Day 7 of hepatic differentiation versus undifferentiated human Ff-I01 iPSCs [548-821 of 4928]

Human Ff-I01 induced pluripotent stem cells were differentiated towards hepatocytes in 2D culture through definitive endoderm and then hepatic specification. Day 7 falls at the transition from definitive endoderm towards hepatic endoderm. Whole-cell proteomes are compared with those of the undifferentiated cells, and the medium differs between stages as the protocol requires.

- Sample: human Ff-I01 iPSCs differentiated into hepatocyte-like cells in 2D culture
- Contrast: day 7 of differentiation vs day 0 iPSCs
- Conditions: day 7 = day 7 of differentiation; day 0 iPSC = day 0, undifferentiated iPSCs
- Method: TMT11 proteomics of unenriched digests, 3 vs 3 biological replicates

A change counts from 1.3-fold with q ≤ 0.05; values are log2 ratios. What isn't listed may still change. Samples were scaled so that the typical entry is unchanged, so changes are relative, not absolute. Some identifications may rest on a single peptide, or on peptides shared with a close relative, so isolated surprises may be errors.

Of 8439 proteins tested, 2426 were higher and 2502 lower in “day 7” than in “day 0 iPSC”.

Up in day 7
HNF1B (Hepatocyte nuclear factor 1-beta): +2.1, 3/3 agree; EI24 (Etoposide-induced protein 2.4 homolog): +2.1, 3/3 agree; RHOC (Rho-related GTP-binding protein RhoC): +2.1, 3/3 agree; FAAH (Fatty-acid amide hydrolase 1): +2.1, 3/3 agree; ACP3 (Prostatic acid phosphatase): +2.1, 3/3 agree; CNEP1R1 (Nuclear envelope phosphatase-regulatory subunit 1): +2.1, 3/3 agree; MYADM (Myeloid-associated differentiation marker): +2.1, 3/3 agree; DNAJC25 (DnaJ homolog subfamily C member 25): +2.1, 3/3 agree; CLN3 (Battenin): +2.1, 2/2 agree; TMTC3 (Protein O-mannosyl-transferase TMTC3): +2.1, 3/3 agree; DERL1 (Derlin-1): +2.1, 3/3 agree; RAB20 (Ras-related protein Rab-20): +2.1, 2/2 agree.
CELF2 (CUGBP Elav-like family member 2): +2.1, 3/3 agree; TPST1 (Protein-tyrosine sulfotransferase 1): +2.1, 3/3 agree; SPPL2A (Signal peptide peptidase-like 2A): +2.1, 3/3 agree; STAT4 (Signal transducer and activator of transcription 4): +2.1, 2/2 agree; SELS (Selenoprotein S): +2.1, 3/3 agree; NSDHL (Sterol-4-alpha-carboxylate 3-dehydrogenase, decarboxylating): +2.1, 3/3 agree; MDK (Midkine): +2.1, 3/3 agree; CA2 (Carbonic anhydrase 2): +2.1, 3/3 agree; CIB1 (Calcium and integrin-binding protein 1): +2.1, 3/3 agree; DAAM1 (Disheveled-associated activator of morphogenesis 1): +2.1, 3/3 agree; TNC (Tenascin): +2.1, 3/3 agree; CCDC92 (Coiled-coil domain-containing protein 92): +2.1, 2/2 agree.
BCL2L1 (Bcl-2-like protein 1): +2.0, 3/3 agree; CMTM4 (CKLF-like MARVEL transmembrane domain-containing protein 4): +2.0, 3/3 agree; DAP (Death-associated protein 1): +2.0, 3/3 agree; TGFB2 (Transforming growth factor beta-2 proprotein): +2.0, 3/3 agree; DNAJC1 (DnaJ homolog subfamily C member 1): +2.0, 3/3 agree; NF2 (Merlin): +2.0, 3/3 agree; APOE (Apolipoprotein E): +2.0, 3/3 agree; CLDN7 (Claudin): +2.0, 3/3 agree; AMFR (E3 ubiquitin-protein ligase AMFR): +2.0, 3/3 agree; MECP2 (Methyl-CpG-binding protein 2): +2.0, 3/3 agree; EPCAM (Epithelial cell adhesion molecule): +2.0, 3/3 agree; KCNK1 (Potassium channel subfamily K member 1): +2.0, 3/3 agree.
GRAMD1B (GRAM domain-containing protein 1B): +2.0, 3/3 agree; SLC27A4 (Long-chain fatty acid transport protein 4): +2.0, 3/3 agree; LPIN1 (Phosphatidate phosphatase LPIN1): +2.0, 3/3 agree; PRDM2 (PR domain zinc finger protein 2): +2.0, 3/3 agree; SLC25A24 (Mitochondrial adenyl nucleotide antiporter SLC25A24): +2.0, 3/3 agree; CD151 (CD151 antigen): +2.0, 3/3 agree; COMT (Catechol O-methyltransferase): +2.0, 3/3 agree; ARL4D (ADP-ribosylation factor-like protein 4D): +2.0, 3/3 agree; TMEM88 (Transmembrane protein 88): +2.0, 2/2 agree; CD34 (Hematopoietic progenitor cell antigen CD34): +2.0, 3/3 agree; PLCE1 (1-phosphatidylinositol 4,5-bisphosphate phosphodiesterase epsilon-1): +2.0, 3/3 agree; RPN1 (Dolichyl-diphosphooligosaccharide--protein glycosyltransferase subunit 1): +2.0, 3/3 agree.
TBC1D10A (TBC1 domain family member 10A): +2.0, 3/3 agree; TMEM200B (Transmembrane protein 200B): +2.0, 3/3 agree; PPDPF (Pancreatic progenitor cell differentiation and proliferation factor): +2.0, 3/3 agree; PURA (Transcriptional activator protein Pur-alpha): +2.0, 3/3 agree; KMT5A (N-lysine methyltransferase KMT5A): +2.0, 2/2 agree; SCARF2 (Scavenger receptor class F member 2): +2.0, 3/3 agree; KIT (Mast/stem cell growth factor receptor Kit): +2.0, 3/3 agree; ZFYVE27 (Protrudin): +2.0, 3/3 agree; NOTCH2 (Neurogenic locus notch homolog protein 2): +2.0, 3/3 agree; ZNF512B (Zinc finger protein 512B): +2.0, 3/3 agree; PBXIP1 (Pre-B-cell leukemia transcription factor-interacting protein 1): +2.0, 3/3 agree; MAN2A2 (Alpha-mannosidase 2x): +2.0, 3/3 agree.
FOXA2 (Hepatocyte nuclear factor 3-beta): +2.0, 2/2 agree; ADPGK (ADP-dependent glucokinase): +2.0, 3/3 agree; ARSE (Arylsulfatase E): +2.0, 3/3 agree; NCEH1 (Neutral cholesterol ester hydrolase 1): +2.0, 3/3 agree; CACNB3 (Voltage-dependent L-type calcium channel subunit beta-3): +2.0, 3/3 agree; CDIPT (CDP-diacylglycerol--inositol 3-phosphatidyltransferase): +2.0, 3/3 agree; RALY (RNA-binding protein Raly): +2.0, 3/3 agree; SREK1IP1 (Protein SREK1IP1): +2.0, 2/2 agree; PTDSS2 (Phosphatidylserine synthase 2): +2.0, 3/3 agree; ATP6AP2 (Renin receptor): +2.0, 3/3 agree; DNAJC3 (DnaJ homolog subfamily C member 3): +2.0, 3/3 agree; MAGEH1 (Melanoma-associated antigen H1): +2.0, 2/2 agree.
ARL6IP5 (PRA1 family protein 3): +1.9, 3/3 agree; ING5 (Inhibitor of growth protein 5): +1.9, 3/3 agree; VDAC2 (Non-selective voltage-gated ion channel VDAC2): +1.9, 3/3 agree; PREB (Guanine nucleotide-exchange factor SEC12): +1.9, 3/3 agree; DERL2 (Derlin-2): +1.9, 3/3 agree; KTN1 (Kinectin): +1.9, 3/3 agree; FAF2 (FAS-associated factor 2): +1.9, 3/3 agree; EPHA2 (Ephrin type-A receptor 2): +1.9, 3/3 agree; HILPDA (Hypoxia-inducible lipid droplet-associated protein): +1.9, 2/2 agree; MCAM (Cell surface glycoprotein MUC18): +1.9, 3/3 agree; MXRA7 (Matrix-remodeling-associated protein 7): +1.9, 3/3 agree; ABCD1 (ATP-binding cassette sub-family D member 1): +1.9, 3/3 agree.
BTN2A1 (Butyrophilin subfamily 2 member A1): +1.9, 3/3 agree; ZMPSTE24 (CAAX prenyl protease 1 homolog): +1.9, 3/3 agree; GLS (Glutaminase kidney isoform, mitochondrial): +1.9, 3/3 agree; PTMS (Parathymosin): +1.9, 3/3 agree; SALL4 (Sal-like protein 4): +1.9, 3/3 agree; BSPRY (B box and SPRY domain-containing protein): +1.9, 3/3 agree; GPR180 (Integral membrane protein GPR180): +1.9, 3/3 agree; SEC22B (Vesicle-trafficking protein SEC22b): +1.9, 3/3 agree; TSPO (Translocator protein): +1.9, 2/2 agree; PLSCR1 (Phospholipid scramblase 1): +1.9, 3/3 agree; EGFL7 (Epidermal growth factor-like protein 7): +1.9, 3/3 agree; RDH11 (Retinol dehydrogenase 11): +1.9, 3/3 agree.
SLC25A28 (Mitoferrin-2): +1.9, 3/3 agree; CANX (Calnexin): +1.9, 3/3 agree; LGALS1 (Galectin-1): +1.9, 3/3 agree; BCORL1 (BCL-6 corepressor-like protein 1): +1.9, 3/3 agree; LIPG (Endothelial lipase): +1.9, 3/3 agree; VIPR1 (Vasoactive intestinal polypeptide receptor 1): +1.9, 2/2 agree; TMX4 (Thioredoxin-related transmembrane protein 4): +1.9, 3/3 agree; MBP (Myelin basic protein): +1.9, 2/2 agree; ENTPD5 (Ectonucleoside triphosphate diphosphohydrolase 5): +1.9, 3/3 agree; NCLN (BOS complex subunit NCLN): +1.9, 3/3 agree; CSNK1G1 (Casein kinase I isoform gamma-1): +1.9, 3/3 agree; MAGT1 (Dolichyl-diphosphooligosaccharide--protein glycosyltransferase subunit MAGT1): +1.9, 3/3 agree.
OCLN (Occludin): +1.9, 3/3 agree; SEMA6D (Semaphorin-6D): +1.9, 3/3 agree; PTPRM (Protein-tyrosine-phosphatase): +1.9, 3/3 agree; NENF (Neudesin): +1.9, 3/3 agree; FLNB (Filamin-B): +1.9, 3/3 agree; DYNC1I1 (Cytoplasmic dynein 1 intermediate chain 1): +1.9, 3/3 agree; TMEM141 (Transmembrane protein 141): +1.9, 3/3 agree; RER1 (Protein RER1): +1.9, 3/3 agree; ITGB5 (Integrin beta-5): +1.9, 3/3 agree; GDPD1 (Lysophospholipase D GDPD1): +1.9, 3/3 agree; SDC3 (Syndecan): +1.9, 2/2 agree; STIM1 (Stromal interaction molecule 1): +1.8, 3/3 agree.
SEC11A (Signal peptidase complex catalytic subunit SEC11): +1.8, 3/3 agree; SLC5A9 (Sodium/glucose cotransporter 4): +1.8, 2/2 agree; RTN1 (Reticulon-1): +1.8, 3/3 agree; POMK (Protein O-mannose kinase): +1.8, 3/3 agree; EMC3 (ER membrane protein complex subunit 3): +1.8, 3/3 agree; CLVS2 (Clavesin-2): +1.8, 3/3 agree; EMC4 (ER membrane protein complex subunit 4): +1.8, 3/3 agree; RAP2A (Ras-related protein Rap-2a): +1.8, 3/3 agree; CNNM4 (Metal transporter CNNM4): +1.8, 3/3 agree; TMC6 (Transmembrane channel-like protein 6): +1.8, 3/3 agree; SELK (Selenoprotein K): +1.8, 3/3 agree; MANBAL (Protein MANBAL): +1.8, 2/2 agree.
PGRMC2 (Membrane-associated progesterone receptor component 2): +1.8, 3/3 agree; VKORC1L1 (Vitamin K epoxide reductase complex subunit 1-like protein 1): +1.8, 3/3 agree; LBR (Delta(14)-sterol reductase LBR): +1.8, 3/3 agree; SLC35D2 (UDP-N-acetylglucosamine/UDP-glucose/GDP-mannose transporter): +1.8, 2/2 agree; DMRTA1 (Doublesex- and mab-3-related transcription factor A1): +1.8, 3/3 agree.

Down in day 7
UGT8 (2-hydroxyacylsphingosine 1-beta-galactosyltransferase): -1.8, 3/3 agree; GLDC (Glycine dehydrogenase (decarboxylating), mitochondrial): -1.8, 3/3 agree; KLRG2 (Killer cell lectin-like receptor subfamily G member 2): -1.8, 3/3 agree; AKR1A1 (Aldo-keto reductase family 1 member A1): -1.8, 3/3 agree; TRIP13 (Pachytene checkpoint protein 2 homolog): -1.8, 3/3 agree; PTK2 (Focal adhesion kinase 1): -1.8, 3/3 agree; NADK (NAD kinase): -1.8, 2/2 agree; CSRP2 (Cysteine and glycine-rich protein 2): -1.8, 3/3 agree; NCAPG (Condensin complex subunit 3): -1.8, 3/3 agree; PFKM (ATP-dependent 6-phosphofructokinase, muscle type): -1.8, 3/3 agree; NIBAN1 (Protein Niban 1): -1.8, 3/3 agree; WDHD1 (WD repeat and HMG-box DNA-binding protein 1): -1.8, 3/3 agree; DNAAF2 (Protein kintoun): -1.8, 3/3 agree; AHCY (Adenosylhomocysteinase): -1.8, 3/3 agree; OIP5 (Protein Mis18-beta): -1.8, 2/2 agree; CTPS1 (CTP synthase 1): -1.8, 3/3 agree; NDC80 (Kinetochore protein NDC80 homolog): -1.8, 3/3 agree; METTL26 (Methyltransferase-like 26): -1.8, 3/3 agree; FASN (Fatty acid synthase): -1.8, 3/3 agree; PSMG1 (Proteasome assembly chaperone 1): -1.8, 3/3 agree; CENPH (Centromere protein H): -1.8, 3/3 agree; UBR7 (Putative E3 ubiquitin-protein ligase UBR7): -1.8, 3/3 agree; GINS4 (DNA replication complex GINS protein SLD5): -1.8, 3/3 agree; CUTA (Protein CutA): -1.8, 3/3 agree.
TCF3 (Transcription factor E2-alpha): -1.8, 3/3 agree; ATIC (Bifunctional purine biosynthesis protein ATIC): -1.8, 3/3 agree; ABRACL (Costars family protein ABRACL): -1.8, 3/3 agree; TSEN15 (tRNA-splicing endonuclease subunit Sen15): -1.8, 3/3 agree; KIAA0368 (Proteasome-associated protein ECM29 homolog): -1.8, 3/3 agree; CASP6 (Caspase-6): -1.8, 3/3 agree; SESN3 (Sestrin-3): -1.8, 3/3 agree; MCM2 (DNA replication licensing factor MCM2): -1.8, 3/3 agree; CDCA3 (Cell division cycle-associated protein 3): -1.8, 3/3 agree; SORL1 (Sortilin-related receptor): -1.8, 3/3 agree; NEK4 (Serine/threonine-protein kinase Nek4): -1.7, 2/2 agree; ARFGEF1 (Brefeldin A-inhibited guanine nucleotide-exchange protein 1): -1.7, 3/3 agree; HN1L (Hematological and neurological expressed 1-like protein): -1.7, 3/3 agree; NOPCHAP1 (NOP protein chaperone 1): -1.7, 3/3 agree; NAB2 (NGFI-A-binding protein 2): -1.7, 3/3 agree; MCM6 (DNA replication licensing factor MCM6): -1.7, 3/3 agree; ATM (Serine-protein kinase ATM): -1.7, 3/3 agree; NLRP2 (NACHT, LRR and PYD domains-containing protein 2): -1.7, 3/3 agree; TIMELESS (Protein timeless homolog): -1.7, 3/3 agree; PRMT3 (Protein arginine N-methyltransferase 3): -1.7, 3/3 agree; UBE2T (Ubiquitin-conjugating enzyme E2 T): -1.7, 3/3 agree; UBE2H (Ubiquitin-conjugating enzyme E2 H): -1.7, 3/3 agree; WASF1 (Actin-binding protein WASF1): -1.7, 3/3 agree; FSD1 (Fibronectin type III and SPRY domain-containing protein 1): -1.7, 3/3 agree.
NCAPH (Condensin complex subunit 2): -1.7, 3/3 agree; ZFAND5 (AN1-type zinc finger protein 5): -1.7, 3/3 agree; BIN1 (Myc box-dependent-interacting protein 1): -1.7, 3/3 agree; ULK3 (Serine/threonine-protein kinase ULK3): -1.7, 3/3 agree; XPO4 (Exportin-4): -1.7, 3/3 agree; TECPR1 (Tectonin beta-propeller repeat-containing protein 1): -1.7, 2/2 agree; RRM2B (Ribonucleoside-diphosphate reductase subunit M2 B): -1.7, 3/3 agree; SMS (Spermine synthase): -1.7, 3/3 agree; GNAO1 (Guanine nucleotide-binding protein G(o) subunit alpha): -1.7, 3/3 agree; R3HDM1 (R3H domain-containing protein 1): -1.7, 3/3 agree; ARHGAP35 (Rho GTPase-activating protein 35): -1.7, 3/3 agree; HEBP1 (Heme-binding protein 1): -1.7, 3/3 agree; XPNPEP1 (Xaa-Pro aminopeptidase 1): -1.7, 3/3 agree; KCTD1 (BTB/POZ domain-containing protein KCTD1): -1.7, 2/2 agree; ARHGEF10 (Rho guanine nucleotide exchange factor 10): -1.7, 3/3 agree; NLN (Neurolysin, mitochondrial): -1.7, 3/3 agree; G6PD (Glucose-6-phosphate 1-dehydrogenase): -1.7, 3/3 agree; COPG2 (Coatomer subunit gamma-2): -1.7, 3/3 agree; CTBP2 (C-terminal-binding protein 2): -1.7, 3/3 agree; CLUH (Clustered mitochondria protein homolog): -1.7, 3/3 agree; KNTC1 (Kinetochore-associated protein 1): -1.7, 3/3 agree; ALDOA (Fructose-bisphosphate aldolase A): -1.7, 3/3 agree; SRI (Sorcin): -1.7, 3/3 agree; PIR (Pirin): -1.7, 3/3 agree.
FARSB (Phenylalanine--tRNA ligase beta subunit): -1.7, 3/3 agree; YWHAQ (14-3-3 protein theta): -1.7, 3/3 agree; PSME1 (Proteasome activator complex subunit 1): -1.7, 3/3 agree; DCTPP1 (dCTP pyrophosphatase 1): -1.7, 3/3 agree; GINS2 (DNA replication complex GINS protein PSF2): -1.7, 3/3 agree; CTPS2 (CTP synthase 2): -1.7, 3/3 agree; DOP1B (Protein DOP1B): -1.7, 3/3 agree; MCM4 (DNA replication licensing factor MCM4): -1.7, 3/3 agree; RPL18A (60S ribosomal protein L18a): -1.7, 3/3 agree; ATG4C (Cysteine protease ATG4C): -1.7, 3/3 agree; PGM2L1 (Glucose 1,6-bisphosphate synthase): -1.7, 3/3 agree; SCRN2 (Secernin-2): -1.7, 3/3 agree; TSR1 (Pre-rRNA-processing protein TSR1 homolog): -1.7, 3/3 agree; GLMN (Glomulin): -1.7, 3/3 agree; NUDT1 (Oxidized purine nucleoside triphosphate hydrolase): -1.7, 3/3 agree; GINS1 (DNA replication complex GINS protein PSF1): -1.7, 3/3 agree; POLE2 (DNA polymerase epsilon subunit 2): -1.7, 3/3 agree; PSRC1 (Proline/serine-rich coiled-coil protein 1): -1.7, 3/3 agree; TTLL12 (Tubulin--tyrosine ligase-like protein 12): -1.7, 3/3 agree; EIF5A (Eukaryotic translation initiation factor 5A-1): -1.7, 3/3 agree; TTC28 (Tetratricopeptide repeat protein 28): -1.7, 3/3 agree; THADA (tRNA (32-2'-O)-methyltransferase regulator THADA): -1.7, 3/3 agree; GMPS (GMP synthase [glutamine-hydrolyzing]): -1.6, 3/3 agree; KIF5A (Kinesin heavy chain isoform 5A): -1.6, 3/3 agree.
POLR2M (DNA-directed RNA polymerase II subunit GRINL1A, isoforms 4/5): -1.6, 3/3 agree; JPT2 (Jupiter microtubule associated homolog 2): -1.6, 3/3 agree; LRRC40 (Leucine-rich repeat-containing protein 40): -1.6, 3/3 agree; SKA1 (SKA complex subunit 1): -1.6, 3/3 agree; PRKCB (Protein kinase C beta type): -1.6, 2/2 agree; HIRIP3 (HIRA-interacting protein 3): -1.6, 3/3 agree; BOD1 (Biorientation of chromosomes in cell division protein 1): -1.6, 3/3 agree; AARSD1 (Alanyl-tRNA editing protein Aarsd1): -1.6, 3/3 agree; TKT (Transketolase): -1.6, 3/3 agree; CAPRIN1 (Caprin-1): -1.6, 3/3 agree; KIF2C (Kinesin-like protein KIF2C): -1.6, 3/3 agree; HSP90AB1 (Heat shock protein HSP 90-beta): -1.6, 3/3 agree; MIF4GD (MIF4G domain-containing protein): -1.6, 2/2 agree; PDAP1 (28 kDa heat- and acid-stable phosphoprotein): -1.6, 3/3 agree; TNFRSF12A (Tumor necrosis factor receptor superfamily member 12A): -1.6, 2/2 agree; WDR35 (WD repeat-containing protein 35): -1.6, 3/3 agree; TTI2 (TELO2-interacting protein 2): -1.6, 3/3 agree; DSCC1 (Sister chromatid cohesion protein DCC1): -1.6, 3/3 agree; KEAP1 (Kelch-like ECH-associated protein 1): -1.6, 3/3 agree; CLIC4 (Chloride intracellular channel protein 4): -1.6, 3/3 agree; ETF1 (Eukaryotic peptide chain release factor subunit 1): -1.6, 3/3 agree; WDR4 (tRNA (guanine-N(7)-)-methyltransferase non-catalytic subunit WDR4): -1.6, 3/3 agree; PREP (Prolyl endopeptidase): -1.6, 3/3 agree; LTA4H (Leukotriene A-4 hydrolase): -1.6, 3/3 agree.
SEC24D (Protein transport protein Sec24D): -1.6, 3/3 agree; PPP3CA (Protein phosphatase 3 catalytic subunit alpha): -1.6, 3/3 agree; CTTNBP2 (Cortactin-binding protein 2): -1.6, 3/3 agree; RNF114 (E3 ubiquitin-protein ligase RNF114): -1.6, 3/3 agree; PALS2 (Protein PALS2): -1.6, 3/3 agree; NECAP1 (Adaptin ear-binding coat-associated protein 1): -1.6, 3/3 agree; PDCD5 (Programmed cell death protein 5): -1.6, 3/3 agree; CMIP (C-Maf-inducing protein): -1.6, 3/3 agree; TSTD1 (Thiosulfate:glutathione sulfurtransferase): -1.6, 3/3 agree; DPYSL5 (Dihydropyrimidinase-related protein 5): -1.6, 3/3 agree; CASP9 (Caspase): -1.6, 3/3 agree; TTC27 (Tetratricopeptide repeat protein 27): -1.6, 3/3 agree; CIP2A (Protein CIP2A): -1.6, 3/3 agree; SNUPN (Snurportin-1): -1.6, 3/3 agree; ACTN4: -1.6, 3/3 agree; CKS2 (Cyclin-dependent kinases regulatory subunit 2): -1.6, 3/3 agree; GALT (Galactose-1-phosphate uridylyltransferase): -1.6, 3/3 agree.